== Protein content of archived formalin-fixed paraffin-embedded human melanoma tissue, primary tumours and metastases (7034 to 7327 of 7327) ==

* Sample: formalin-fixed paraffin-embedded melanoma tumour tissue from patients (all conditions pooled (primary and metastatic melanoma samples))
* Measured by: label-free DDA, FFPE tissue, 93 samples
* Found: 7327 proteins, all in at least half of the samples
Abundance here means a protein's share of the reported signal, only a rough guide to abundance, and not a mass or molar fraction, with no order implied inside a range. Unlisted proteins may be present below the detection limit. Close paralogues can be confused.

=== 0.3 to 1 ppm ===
gene	protein_id	protein
ABCC4	O15439	ATP-binding cassette sub-family C member 4
ABL1	P00519	Tyrosine-protein kinase ABL1
ACBD6	Q9BR61	Acyl-CoA-binding domain-containing protein 6
AFTPH	Q6ULP2	Aftiphilin
AKNA	Q7Z591	Microtubule organization protein AKNA
ALOXE3	Q9BYJ1	Hydroperoxide isomerase ALOXE3
ATG12	O94817	Ubiquitin-like protein ATG12
ATG2B	Q96BY7	Autophagy-related protein 2 homolog B
ATP1B2	P14415	Sodium/potassium-transporting ATPase subunit beta-2
ATP6V1B1	P15313	V-type proton ATPase subunit B, kidney isoform
B4GALT4	O60513	Beta-1,4-galactosyltransferase 4
BAAT	Q14032	Bile acid-CoA:amino acid N-acyltransferase
BBS7	Q8IWZ6	BBSome complex member BBS7
BNC1	Q01954	Zinc finger protein basonuclin-1
CALHM5	Q8N5C1	Calcium homeostasis modulator protein 5
CAMK1	Q14012	Calcium/calmodulin-dependent protein kinase type 1
CCDC9B	Q6ZUT6	Coiled-coil domain-containing protein 9B
CD200	P41217	OX-2 membrane glycoprotein
CDK10	Q15131	Cyclin-dependent kinase 10
CDK17	Q00537	Cyclin-dependent kinase 17
CHEK2	O96017	Serine/threonine-protein kinase Chk2
CHPF	Q8IZ52	Chondroitin sulfate synthase 2
CHTF18	Q8WVB6	Chromosome transmission fidelity protein 18 homolog
CKMT2	P17540	Creatine kinase S-type, mitochondrial
CLK3	P49761	Dual specificity protein kinase CLK3
CNOT8	Q9UFF9	CCR4-NOT transcription complex subunit 8
CNTNAP1	P78357	Contactin-associated protein 1
COA1	Q9GZY4	Cytochrome c oxidase assembly factor 1 homolog
COL11A2	P13942	Collagen alpha-2(XI) chain
COL4A6	Q14031	Collagen alpha-6(IV) chain
COX6A1	P12074	Cytochrome c oxidase subunit 6A1, mitochondrial
CRACD	Q6ZU35	Capping protein-inhibiting regulator of actin dynamics
CRADD	P78560	Death domain-containing protein CRADD
CROT	Q9UKG9	Peroxisomal carnitine O-octanoyltransferase
CST4	P01036	Cystatin-S
CTDSPL	O15194	CTD small phosphatase-like protein
CXCR2	P25025	C-X-C chemokine receptor type 2
DCBLD2	Q96PD2	Discoidin, CUB and LCCL domain-containing protein 2
DHX32	Q7L7V1	Putative pre-mRNA-splicing factor ATP-dependent RNA helicase DHX32
DOHH	Q9BU89	Deoxyhypusine hydroxylase
EFS	O43281	Embryonal Fyn-associated substrate
EMC10	Q5UCC4	ER membrane protein complex subunit 10
ENSEMBL:ENSBTAP00000018574	ENSEMBL:ENSBTAP00000018574	(Bos taurus) 55 kDa protein
ERCC4	Q92889	DNA repair endonuclease XPF
EXOG	Q9Y2C4	Nuclease EXOG, mitochondrial
FAM184A	Q8NB25	Protein FAM184A
FIG4	Q92562	Polyphosphoinositide phosphatase
FRMD6	Q96NE9	FERM domain-containing protein 6
FUT11	Q495W5	GDP-fucose protein O-fucosyltransferase 4
GANC	Q8TET4	Neutral alpha-glucosidase C
GFER	P55789	FAD-linked sulfhydryl oxidase ALR
GINS3	Q9BRX5	DNA replication complex GINS protein PSF3
GJB1	P08034	Gap junction beta-1 protein
GK5	Q6ZS86	Glycerol kinase 5
GPM6B	Q13491	Neuronal membrane glycoprotein M6-b
HECA	Q9UBI9	Headcase protein homolog
HERC1	Q15751	Probable E3 ubiquitin-protein ligase HERC1
HPDL	Q96IR7	4-hydroxyphenylpyruvate dioxygenase-like protein
HPS1	Q92902	BLOC-3 complex member HPS1
IFITM2	Q01629	Interferon-induced transmembrane protein 2
IGHV1-3	A0A0C4DH29	Immunoglobulin heavy variable 1-3
IGHV5-10-1	A0A0J9YXX1	Immunoglobulin heavy variable 5-10-1
IGKV1-5	P01602	Immunoglobulin kappa variable 1-5
IGKV1D-13	A0A0B4J2D9	Immunoglobulin kappa variable 1D-13
IGLV2-18	A0A075B6J9	Immunoglobulin lambda variable 2-18
IGLV3-10	A0A075B6K4	Immunoglobulin lambda variable 3-10
IL33	O95760	Interleukin-33
KATNAL1	Q9BW62	Katanin p60 ATPase-containing subunit A-like 1
KDM2B	Q8NHM5	Lysine-specific demethylase 2B
KLHL36	Q8N4N3	Kelch-like protein 36
KRTAP13-2	Q52LG2	Keratin-associated protein 13-2
KRTAP4-4	Q9BYR3	Keratin-associated protein 4-4
LAT2	Q9GZY6	Linker for activation of T-cells family member 2
LIMK1	P53667	LIM domain kinase 1
LMF1	Q96S06	Lipase maturation factor 1
LRRC8C	Q8TDW0	Volume-regulated anion channel subunit LRRC8C
LRRC8D	Q7L1W4	Volume-regulated anion channel subunit LRRC8D
LZTR1	Q8N653	Leucine-zipper-like transcriptional regulator 1
MARCO	Q9UEW3	Macrophage receptor MARCO
MEF2C	Q06413	Myocyte-specific enhancer factor 2C
MEX3D	Q86XN8	RNA-binding protein MEX3D
MFHAS1	Q9Y4C4	Malignant fibrous histiocytoma-amplified sequence 1
MINK1	Q8N4C8	Misshapen-like kinase 1
MOCOS	Q96EN8	Molybdenum cofactor sulfurase
MTA3	Q9BTC8	Metastasis-associated protein MTA3
MTARC1	Q5VT66	Mitochondrial amidoxime-reducing component 1
MTERF4	Q7Z6M4	Transcription termination factor 4, mitochondrial
MTG2	Q9H4K7	Mitochondrial ribosome-associated GTPase 2
MUC1	P15941	Mucin-1
NCAPG2	Q86XI2	Condensin-2 complex subunit G2
NGFR	P08138	Tumor necrosis factor receptor superfamily member 16
NRBF2	Q96F24	Nuclear receptor-binding factor 2
NSMAF	Q92636	Protein FAN
NTHL1	P78549	Endonuclease III-like protein 1
PARPBP	Q9NWS1	PCNA-interacting partner
PDE2A	O00408	cGMP-dependent 3',5'-cyclic phosphodiesterase
PDSS2	Q86YH6	All trans-polyprenyl-diphosphate synthase PDSS2
PEAK3	Q6ZS72	Protein PEAK3
PGS1	Q32NB8	CDP-diacylglycerol--glycerol-3-phosphate 3-phosphatidyltransferase, mitochondrial
PHAF1	Q9BSU1	Phagosome assembly factor 1
PIGB	Q92521	GPI alpha-1,2-mannosyltransferase 3
PIH1D1	Q9NWS0	PIH1 domain-containing protein 1
PIK3C2B	O00750	Phosphatidylinositol 4-phosphate 3-kinase C2 domain-containing subunit beta
PISD	Q9UG56	Phosphatidylserine decarboxylase proenzyme, mitochondrial
PLPP1	O14494	Phospholipid phosphatase 1
PLXNB1	O43157	Plexin-B1
POLR3E	Q9NVU0	DNA-directed RNA polymerase III subunit RPC5
PPM1J	Q5JR12	Protein phosphatase 1J
PPP1R11	O60927	E3 ubiquitin-protein ligase PPP1R11
PPP2R2D	Q66LE6	Serine/threonine-protein phosphatase 2A 55 kDa regulatory subunit B delta isoform
PRKCE	Q02156	Protein kinase C epsilon type
PROZ	P22891	Vitamin K-dependent protein Z
PRR14	Q9BWN1	Proline-rich protein 14
PTK6	Q13882	Protein-tyrosine kinase 6
RAPGEF6	Q8TEU7	Rap guanine nucleotide exchange factor 6
RBM38	Q9H0Z9	RNA-binding protein 38
RGS20	O76081	Regulator of G-protein signaling 20
RIF1	Q5UIP0	Telomere-associated protein RIF1
RNF169	Q8NCN4	E3 ubiquitin-protein ligase RNF169
RSAD1	Q9HA92	Radical S-adenosyl methionine domain-containing protein 1, mitochondrial
SBSPON	Q8IVN8	Somatomedin-B and thrombospondin type-1 domain-containing protein
SCARA5	Q6ZMJ2	Scavenger receptor class A member 5
SCD5	Q86SK9	Stearoyl-CoA desaturase 5
SETD2	Q9BYW2	Histone-lysine N-methyltransferase SETD2
SH2D3C	Q8N5H7	SH2 domain-containing protein 3C
SHARPIN	Q9H0F6	Sharpin
SHC4	Q6S5L8	SHC-transforming protein 4
SLC18B1	Q6NT16	MFS-type transporter SLC18B1
SLC25A21	Q9BQT8	Mitochondrial 2-oxodicarboxylate carrier
SLCO2B1	O94956	Solute carrier organic anion transporter family member 2B1
SNED1	Q8TER0	Sushi, nidogen and EGF-like domain-containing protein 1
SPATS2	Q86XZ4	Spermatogenesis-associated serine-rich protein 2
SPP1	P10451	Osteopontin
SPRR2A	P35326	Small proline-rich protein 2A
SRA1	Q9HD15	Steroid receptor RNA activator 1
ST3GAL1	Q11201	CMP-N-acetylneuraminate-beta-galactosamide-alpha-2,3-sialyltransferase 1
STC1	P52823	Stanniocalcin-1
SVEP1	Q4LDE5	Sushi, von Willebrand factor type A, EGF and pentraxin domain-containing protein 1
TACC3	Q9Y6A5	Transforming acidic coiled-coil-containing protein 3
TEFM	Q96QE5	Transcription elongation factor, mitochondrial
TENM3	Q9P273	Teneurin-3
TFAP2E	Q6VUC0	Transcription factor AP-2-epsilon
TFPI2	P48307	Tissue factor pathway inhibitor 2
THBD	P07204	Thrombomodulin
TIMM17A	Q99595	Mitochondrial import inner membrane translocase subunit Tim17-A
TMEM164	Q5U3C3	Transmembrane protein 164
TMEM50B	P56557	Transmembrane protein 50B
TOE1	Q96GM8	Target of EGR1 protein 1
TP63	Q9H3D4	Tumor protein 63
TPBG	Q13641	Trophoblast glycoprotein
TRAPPC2B	P0DI82	Trafficking protein particle complex subunit 2B
TRPT1	Q86TN4	tRNA 2'-phosphotransferase 1
TTL	Q8NG68	Tubulin--tyrosine ligase
TTYH1	Q9H313	Protein tweety homolog 1
UBQLN4	Q9NRR5	Ubiquilin-4
UCKL1	Q9NWZ5	Uridine-cytidine kinase-like 1
UGCG	Q16739	Ceramide glucosyltransferase
USP54	Q70EL1	Ubiquitin carboxyl-terminal hydrolase 54
VMA21	Q3ZAQ7	Vacuolar ATPase assembly integral membrane protein VMA21
WDFY3	Q8IZQ1	WD repeat and FYVE domain-containing protein 3
WWTR1	Q9GZV5	WW domain-containing transcription regulator protein 1
ZDHHC17	Q8IUH5	Palmitoyltransferase ZDHHC17
ZMYND11	Q15326	Zinc finger MYND domain-containing protein 11

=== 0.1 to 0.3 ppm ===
gene_name	accession	protein
ADAP1	O75689	Arf-GAP with dual PH domain-containing protein 1
AIG1	Q9NVV5	Androgen-induced gene 1 protein
ALS2	Q96Q42	Alsin
ANKH	Q9HCJ1	Mineralization regulator ANKH
ANTXR1	Q9H6X2	Anthrax toxin receptor 1
AP3B2	Q13367	AP-3 complex subunit beta-2
ARSL	P51690	Arylsulfatase L
ATF7	P17544	Cyclic AMP-dependent transcription factor ATF-7
ATP11B	Q9Y2G3	Phospholipid-transporting ATPase IF
BCL2L2	Q92843	Bcl-2-like protein 2
BLK	P51451	Tyrosine-protein kinase Blk
BRD3	Q15059	Bromodomain-containing protein 3
BTN3A1	O00481	Butyrophilin subfamily 3 member A1
CBLB	Q13191	E3 ubiquitin-protein ligase CBL-B
CBX6	O95503	Chromobox protein homolog 6
CCL14	Q16627	C-C motif chemokine 14
CCNDBP1	O95273	Cyclin-D1-binding protein 1
CDK12	Q9NYV4	Cyclin-dependent kinase 12
CFHR3	Q02985	Complement factor H-related protein 3
CKS2	P33552	Cyclin-dependent kinases regulatory subunit 2
CMC1	Q7Z7K0	COX assembly mitochondrial protein homolog
COA4	Q9NYJ1	Cytochrome c oxidase assembly factor 4 homolog, mitochondrial
CPZ	Q66K79	Carboxypeptidase Z
DNAH9	Q9NYC9	Dynein axonemal heavy chain 9
DNASE1L2	Q92874	Deoxyribonuclease-1-like 2
DNMBP	Q6XZF7	Dynamin-binding protein
DUS2	Q9NX74	tRNA-dihydrouridine(20) synthase [NAD(P)+]-like
EDNRB	P24530	Endothelin receptor type B
EFR3B	Q9Y2G0	Protein EFR3 homolog B
EPM2A	O95278	Laforin
EPN2	O95208	Epsin-2
FAM83B	Q5T0W9	Protein FAM83B
FBXW8	Q8N3Y1	F-box/WD repeat-containing protein 8
FER1L6	Q2WGJ9	Fer-1-like protein 6
GP9	P14770	Platelet glycoprotein IX
GZMM	P51124	Granzyme M
H1-6	P22492	Histone H1t
HEPHL1	Q6MZM0	Ferroxidase HEPHL1
HFE	Q30201	Hereditary hemochromatosis protein
HHATL	Q9HCP6	Protein-cysteine N-palmitoyltransferase HHAT-like protein
HSBP1	O75506	Heat shock factor-binding protein 1
IGHV3-38	A0A0C4DH36	Probable non-functional immunoglobulin heavy variable 3-38
IGHV3-64D	A0A0J9YX35	Immunoglobulin heavy variable 3-64D
IL17REL	Q6ZVW7	Interleukin-17 receptor E-like protein
IRF7	Q92985	Interferon regulatory factor 7
ITGB8	P26012	Integrin beta-8
KAZN	Q674X7	Kazrin
KIAA0319L	Q8IZA0	Dyslexia-associated protein KIAA0319-like protein
KLK8	O60259	Kallikrein-8
KLK9	Q9UKQ9	Kallikrein-9
KMT2A	Q03164	Histone-lysine N-methyltransferase 2A
KRTAP16-1	A8MUX0	Keratin-associated protein 16-1
KRTAP4-9	Q9BYQ8	Keratin-associated protein 4-9
LCAT	P04180	Phosphatidylcholine-sterol acyltransferase
LEPROT	O15243	Leptin receptor gene-related protein
LIPT2	A6NK58	Octanoyl-[acyl-carrier-protein]:protein N-octanoyltransferase LIPT2, mitochondrial
LY6E	Q16553	Lymphocyte antigen 6E
MAGEA10	P43363	Melanoma-associated antigen 10
MAPK8	P45983	Mitogen-activated protein kinase 8
MAX	P61244	Protein max
MCM3AP	O60318	Germinal-center associated nuclear protein
MICAL2	O94851	[F-actin]-monooxygenase MICAL2
MT1X	P80297	Metallothionein-1X
MYBPC1	Q00872	Myosin-binding protein C, slow-type
NAT14	Q8WUY8	Probable N-acetyltransferase 14
NMRK1	Q9NWW6	Nicotinamide riboside kinase 1
NOA1	Q8NC60	Nitric oxide-associated protein 1
NOL3	O60936	Nucleolar protein 3
NOL4	O94818	Nucleolar protein 4
NR2F6	P10588	Nuclear receptor subfamily 2 group F member 6
NRIP2	Q9BQI9	Nuclear receptor-interacting protein 2
OMD	Q99983	Osteomodulin
PACS2	Q86VP3	Phosphofurin acidic cluster sorting protein 2
PDCD2	Q16342	Programmed cell death protein 2
PEX26	Q7Z412	Peroxisome assembly protein 26
PICK1	Q9NRD5	PRKCA-binding protein
PIGG	Q5H8A4	GPI ethanolamine phosphate transferase 2, catalytic subunit
PLA2G15	Q8NCC3	Lysosomal phospholipase A and acyltransferase
PLEKHA6	Q9Y2H5	Pleckstrin homology domain-containing family A member 6
PRB2	P02812	Basic salivary proline-rich protein 2
PRKAB2	O43741	5'-AMP-activated protein kinase subunit beta-2
PRPF18	Q99633	Pre-mRNA-splicing factor 18
PRR12	Q9ULL5	Proline-rich protein 12
PTPN18	Q99952	Tyrosine-protein phosphatase non-receptor type 18
RAB3B	P20337	Ras-related protein Rab-3B
RAB3IL1	Q8TBN0	Guanine nucleotide exchange factor for Rab-3A
RAB6C	Q9H0N0	Ras-related protein Rab-6C
RBPMS	Q93062	RNA-binding protein with multiple splicing
REPIN1	Q9BWE0	DNA-binding protein REPIN1
ROR2	Q01974	Tyrosine-protein kinase transmembrane receptor ROR2
RSBN1L	Q6PCB5	Lysine-specific demethylase RSBN1L
SCARF2	Q96GP6	Scavenger receptor class F member 2
SENP7	Q9BQF6	Sentrin-specific protease 7
SERPINI1	Q99574	Neuroserpin
SFXN5	Q8TD22	Sideroflexin-5
SHANK3	Q9BYB0	SH3 and multiple ankyrin repeat domains protein 3
SIGLEC5	O15389	Sialic acid-binding Ig-like lectin 5
SLC1A3	P43003	Excitatory amino acid transporter 1
SLC20A1	Q8WUM9	Sodium-dependent phosphate transporter 1
SLC23A2	Q9UGH3	Solute carrier family 23 member 2
SLIT3	O75094	Slit homolog 3 protein
SMC6	Q96SB8	Structural maintenance of chromosomes protein 6
SOX13	Q9UN79	Transcription factor SOX-13
SPI1	P17947	Transcription factor PU.1
SPP2	Q13103	Secreted phosphoprotein 24
SRL	Q86TD4	Sarcalumenin
ST6GALNAC2	Q9UJ37	Alpha-N-acetylgalactosaminide alpha-2,6-sialyltransferase 2
STRA6	Q9BX79	Receptor for retinol uptake STRA6
THADA	Q6YHU6	tRNA (32-2'-O)-methyltransferase regulator THADA
TMC6	Q7Z403	Transmembrane channel-like protein 6
TMC8	Q8IU68	Transmembrane channel-like protein 8
TNFAIP8L1	Q8WVP5	Tumor necrosis factor alpha-induced protein 8-like protein 1
TNRC6B	Q9UPQ9	Trinucleotide repeat-containing gene 6B protein
TSPY4	P0CV99	Testis-specific Y-encoded protein 4
TTC28	Q96AY4	Tetratricopeptide repeat protein 28
UBAP1	Q9NZ09	Ubiquitin-associated protein 1
UBE2T	Q9NPD8	Ubiquitin-conjugating enzyme E2 T
UHRF1	Q96T88	E3 ubiquitin-protein ligase UHRF1
USP36	Q9P275	Ubiquitin carboxyl-terminal hydrolase 36
WASF3	Q9UPY6	Actin-binding protein WASF3
WDR48	Q8TAF3	WD repeat-containing protein 48
WWP2	O00308	NEDD4-like E3 ubiquitin-protein ligase WWP2
ZFX	P17010	Zinc finger X-chromosomal protein

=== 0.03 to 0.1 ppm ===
gene	accession	protein
ABCC3	O15438	ATP-binding cassette sub-family C member 3
ALG10	Q5BKT4	Dol-P-Glc:Glc(2)Man(9)GlcNAc(2)-PP-Dol alpha-1,2-glucosyltransferase
ARFGEF3	Q5TH69	Brefeldin A-inhibited guanine nucleotide-exchange protein 3
CTAG1A	P78358	Cancer/testis antigen 1
LACC1	Q8IV20	Purine nucleoside phosphorylase LACC1
MSL1	Q68DK7	Male-specific lethal 1 homolog
PAM	P19021	Peptidyl-glycine alpha-amidating monooxygenase
URB2	Q14146	Unhealthy ribosome biogenesis protein 2 homolog